**XP_017279112.1 (pyruvate kinase PKM-like isoform X1) in Kryptolebias marmoratus**

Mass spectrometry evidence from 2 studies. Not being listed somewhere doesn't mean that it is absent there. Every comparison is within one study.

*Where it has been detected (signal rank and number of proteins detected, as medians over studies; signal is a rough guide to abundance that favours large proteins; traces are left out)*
  brain; no. 16 of 810 (1 study)
  forebrain; no. 34 of 1200 (1 study)
  gonad; no. 160 of 370 (1 study)